6-Acetamido-2-oxohexanoic acid

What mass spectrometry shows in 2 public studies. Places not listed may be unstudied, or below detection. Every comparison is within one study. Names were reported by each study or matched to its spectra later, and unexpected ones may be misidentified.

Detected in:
* urine (Rattus norvegicus) — 1 study
* cultured cells (Trypanosoma brucei brucei) — 1 study

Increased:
* MIPS15 (1 µM, 5 h) vs DMSO [cultured bloodstream-form Trypanosoma brucei brucei strain 427 cells]: 1.7x (n=4)